## LAP3 – Cytosol aminopeptidase in Equus caballus

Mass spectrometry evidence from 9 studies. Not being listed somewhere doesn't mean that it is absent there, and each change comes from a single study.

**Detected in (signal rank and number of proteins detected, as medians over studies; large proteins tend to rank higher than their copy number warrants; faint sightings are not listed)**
myofibroblasts	no. 140 of 3200 (1 study)
left ventricle	no. 170 of 3600 (2 studies, 170 to 180)
right ventricle	no. 220 of 4600 (1 study)
right atrium	no. 200 of 3900 (2 studies, 170 to 240)
left atrium	no. 220 of 3100 (3 studies, 180 to 240)
common digital extensor tendon	no. 320 of 3800 (1 study)
superficial digital flexor tendon	no. 360 of 4600 (1 study)
deep digital flexor tendon	no. 390 of 3900 (1 study)
uterine fluid	no. 120 of 360 (1 study)
articular cartilage	no. 390 of 3000 (1 study)
endometrium	no. 450 of 2000 (1 study)
dental pulp	no. 400 of 880 (1 study)